## EIF2S1, Eukaryotic translation initiation factor 2 subunit alpha in Chlorocebus sabaeus

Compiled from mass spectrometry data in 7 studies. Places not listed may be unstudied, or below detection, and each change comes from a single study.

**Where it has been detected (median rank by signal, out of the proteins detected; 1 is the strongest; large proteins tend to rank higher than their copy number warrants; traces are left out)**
- COS-7 cells: rank 470 of 7900 (1 study)
- Vero E6 cells: rank 520 of 5100 (2 studies, 480 to 550)
- Vero E6 cells (Chlorocebus sabaeus with Severe acute respiratory syndrome coronavirus 2): rank 430 of 2900 (6 studies, 320 to 890)